Title: ywcH Uncharacterized protein YwcH, Bacillus subtilis

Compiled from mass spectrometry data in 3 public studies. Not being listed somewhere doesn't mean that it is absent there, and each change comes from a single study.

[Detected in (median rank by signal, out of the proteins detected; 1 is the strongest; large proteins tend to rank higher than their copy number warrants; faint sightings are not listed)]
spores and germinating cells — rank 740 of 1500 (1 study)
cultured cells — rank 1300 of 2200 (1 study)

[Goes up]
Bacillus subtilis PY79 wild-type cells | 3% ethanol (60 min) vs untreated | 34x (n=3)
Bacillus subtilis PY79 cells with clean deletion of rsbRA-rsbS and all other stressosome components | 3% ethanol (60 min) vs untreated, in stressosome deletion strain | 37x (n=3)
Bacillus subtilis PY79 cells with stop codons in rsbRA and rsbS and deletion of other stressosome components | 3% ethanol (60 min) vs untreated, in rsbRA/rsbS stop-codon strain | 19x (n=3)
Bacillus subtilis cultures grown in LB medium at 37 °C | 15 min at 54 °C vs before heat shock, wild type | 2.6x (n=3)
Bacillus subtilis cultures grown in LB medium at 37 °C | 30 min at 54 °C vs before heat shock, wild type | 2.4x (n=3)
Bacillus subtilis cultures grown in LB medium at 37 °C | 15 min at 54 °C vs before heat shock, ymcA deletion | 2.6x (n=3)
Bacillus subtilis cultures grown in LB medium at 37 °C | 30 min at 54 °C vs before heat shock, ymcA deletion | 3.8x (n=3)
Bacillus subtilis cultures grown in LB medium at 37 °C | 60 min at 54 °C vs before heat shock, ymcA deletion | 2.6x (n=3)
Bacillus subtilis 168 cells grown in LB | transition phase vs late exponential phase, ymcA deletion | 1.6x (n=4)